Title: RanBPM and CLTH-like protein, putative (PF3D7_1336400) in Plasmodium falciparum [Q8IDW7]

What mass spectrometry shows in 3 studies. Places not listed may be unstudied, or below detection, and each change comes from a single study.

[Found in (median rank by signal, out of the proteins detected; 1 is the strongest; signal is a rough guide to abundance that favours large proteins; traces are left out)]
cultured cells	#1000 of 4200 (1 study)
gametocytes	#2000 of 4300 (1 study)
stage V gametocytes	#1400 of 2300 (1 study)
asexual blood stage (Plasmodium falciparum with Homo sapiens)	#3900 of 5900 (1 study)

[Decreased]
Plasmodium falciparum parasites in cultured human red blood cells, whole cell lysate | GID1 knockout vs wild type | 3.8-fold (n=5)